## Lipid species in serum of fed, tamoxifen-treated TgL control mice

Lipids were extracted from the serum of fed TgL control mice that had received tamoxifen and were profiled by reversed-phase LC-MS in positive ion mode. These animals are the controls in a study of how induced leukemia inhibitory factor (LIF), a cytokine of the IL-6 family, affects lipid metabolism and cachexia.

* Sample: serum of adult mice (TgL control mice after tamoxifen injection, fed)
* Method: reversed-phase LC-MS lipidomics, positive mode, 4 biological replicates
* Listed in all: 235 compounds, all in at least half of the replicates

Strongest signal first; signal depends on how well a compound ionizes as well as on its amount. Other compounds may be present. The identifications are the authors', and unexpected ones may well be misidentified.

molecule	found_in
PC 34:2	4/4
PC 36:2	4/4
LPC 16:0	4/4
PC 34:1	4/4
LPC 18:2	4/4
PC 36:4	4/4
PC 38:4	4/4
LPC 18:0	4/4
PC 36:3	4/4
PC 38:6	4/4
PC 40:6	4/4
SM 18:1;O2/16:0	4/4
PC 36:1	4/4
SM 18:1;O2/24:1	4/4
LPC 18:1	4/4
TG 52:3	4/4
PC 36:5	4/4
TG 52:4	4/4
PC 38:5	4/4
PC 32:0	4/4
CE 20:4	4/4
LPC 20:4	4/4
TG 52:2	4/4
PC 38:3	4/4
TG 54:5	4/4
TG 54:6	4/4
TG 56:8	4/4
CE 18:2	4/4
TG 54:4	4/4
PC 34:3	4/4
TG 52:5	4/4
SM 18:1;O2/24:2	4/4
TG 60:12	4/4
PC 34:0	4/4
TG 54:7	4/4
TG 56:7	4/4
TG 54:3	4/4
TG 58:10	4/4
TG 58:9	4/4
TG 50:2	4/4
CE 22:6	4/4
TG 62:14	4/4
SM 18:1;O2/22:0	4/4
TG 50:3	4/4
TG 56:9	4/4
PC 32:1	4/4
SM 18:1;O2/18:0	4/4
TG 58:11	4/4
PE 36:2	4/4
PC 40:7	4/4
PE 38:4	4/4
TG 50:4	4/4
PC 38:2	4/4
TG 60:11	4/4
TG 50:1	4/4
DG 36:3	4/4
DG 34:2	4/4
LPE 18:2	4/4
CE 20:5	4/4
LPE 18:0	4/4
PE 38:6	4/4
LPE 22:6	4/4
TG 52:6	4/4
TG 56:6	4/4
TG 62:13	4/4
LPE 16:0	4/4
MG 18:2	4/4
LPC 20:3	4/4
TG 58:8	4/4
DG 36:2	4/4
DG 44:8	4/4
LPE 20:4	4/4
TG 54:8	4/4
PC 44:11	4/4
PE 40:6	4/4
CE 18:1	4/4
LPE 20:0	4/4
TG 48:2	4/4
TG 52:1	4/4
SM 18:1;O2/22:1	4/4
PC 40:8	4/4
DG 34:1	4/4
DG 36:4	4/4
LPC 20:5	4/4
DG 42:6	4/4
PC 40:5	4/4
PE 34:2	4/4
PC 32:2	4/4
TG 56:5	4/4
PC 42:11	4/4
SM 18:1;O2/18:1	4/4
LPC 16:1	4/4
TG 56:10	4/4
TG 54:2	4/4
TG 50:5	4/4
MG 18:1	4/4
PE 36:4	4/4
TG 48:3	4/4
TG 52:7	4/4
Cer 18:1;O2/24:0	4/4
PE 36:3	4/4
SM 18:1;O2/20:0	4/4
PC 36:0	4/4
Cer 18:1;O2/24:1	4/4
PC 30:0	4/4
PE 38:5	4/4
TG 58:7	4/4
CE 18:3	4/4
LPE 18:1	4/4
LPC 18:3	4/4
DG 34:0	4/4
DG 36:0	4/4
TG 62:15	4/4
TG 48:1	4/4
PE 36:1	4/4
TG 56:4	4/4
PC 40:4	4/4
SM 18:1;O2/24:3	4/4
SM 18:1;O2/24:4	4/4
TG 48:4	4/4
SM 18:1;O2/22:2	4/4
PC 38:1	4/4
DG 38:6	4/4
TG 60:10	4/4
TG 50:6	4/4
TG 46:2	4/4
LPE 22:0	4/4
DG 32:0	4/4
PE 40:7	4/4
DG 38:5	4/4
LPC 20:1	4/4
TG 54:9	4/4
Cer 18:1;O2/22:0	4/4
LPC 20:2	4/4
TG 62:12	4/4
DG 44:9	4/4
TG 46:3	4/4
TG 52:8	4/4
TG 54:1	4/4
LPC 24:0	4/4
DG 40:7	4/4
PC 42:10	4/4
PC 34:4	4/4
DG 36:1	4/4
TG 50:0	4/4
LPC 22:5	4/4
TG 56:3	4/4
PE 34:0	4/4
PE 34:1	4/4
SM 18:1;O2/24:5	4/4
CE 20:3	4/4
TG 60:9	4/4
DG 40:8	4/4
LPC 20:0	4/4
TG 46:1	4/4
TG 44:2	4/4
TG 58:6	4/4
MG 14:0	4/4
SM 18:1;O2/24:6	4/4
CE 22:4	4/4
DG 34:3	4/4
TG 48:5	4/4
PC 40:2	4/4
LPC 22:0	4/4
LPE 20:1	4/4
CE 20:2	4/4
TG 44:1	4/4
PC 40:3	4/4
TG 64:14	4/4
TG 64:15	4/4
LPE 20:5	4/4
DG 36:5	4/4
Cer 18:1;O2/16:0	4/4
PC 44:10	4/4
DG 38:4	4/4
TG 56:2	4/4
DG 32:1	4/4
DG 38:3	4/4
TG 50:7	4/4
TG 60:8	4/4
PC 42:2	4/4
PC 42:3	4/4
TG 44:3	4/4
TG 62:11	4/4
PC 44:12	4/4
PC 42:8	4/4
PC 42:4	4/4
PC 42:5	4/4
TG 52:9	4/4
DG 34:4	4/4
PC 42:7	4/4
DG 42:7	4/4
Cer 18:1;O2/24:2	4/4
PC 42:6	4/4
DG 40:6	4/4
LPC 24:1	4/4
TG 48:6	4/4
LPE 18:3	4/4
LPE 20:3	4/4
TG 64:13	4/4
Cer 18:1;O2/18:0	4/4
DG 32:2	4/4
LPE 22:1	4/4
PC 44:4	4/4
LPC 22:1	4/4
CE 16:1	4/4
TG 58:5	4/4
LPC 22:4	4/4
TG 42:1	4/4
PC 44:5	4/4
PE 34:3	4/4
MG 22:6	4/4
CE 16:0	4/4
DG 40:5	4/4
TG 60:7	4/4
PC 40:1	4/4
LPC 14:0	4/4
TG 50:8	4/4
MG 20:4	4/4
TG 42:2	4/4
TG 62:10	4/4
PC 42:9	4/4
CE 22:5	4/4
CE 18:4	4/4
PC 30:1	4/4
PC 42:1	4/4
PC 44:6	4/4
TG 48:7	4/4
CE 18:0	4/4
CE 20:1	4/4
LPE 22:4	4/4
LPC 24:2	4/4
CE 16:2	4/4
TG 64:12	4/4
CE 20:6	3/4

Phosphatidylcholines lead the list, with PC 34:2 and PC 36:2 on top, followed by lysophosphatidylcholines such as LPC 16:0 and LPC 18:2. Sphingomyelins, triglycerides and cholesteryl esters follow. Lipid classes ionize with different efficiency, so intensities are comparable only within a class.